Title: At4g21705 Pentatricopeptide repeat-containing protein At4g21705, mitochondrial in Arabidopsis thaliana

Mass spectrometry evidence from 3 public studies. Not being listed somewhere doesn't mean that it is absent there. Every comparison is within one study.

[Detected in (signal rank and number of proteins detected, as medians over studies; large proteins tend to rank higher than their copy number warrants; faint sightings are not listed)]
  embryo  rank 1100 of 1900 (1 study)

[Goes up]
  ciaf1-1 mutant vs wild type Col-0, in leaves of mature rosette of Arabidopsis thaliana: 1.4× (n=2)

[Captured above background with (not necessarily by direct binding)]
  mtIF3-HA pull-down vs wild-type control pull-down, in anti-HA pull-downs from mitochondria purified from Arabidopsis thaliana: quantified only in mtIF3-HA (n=2)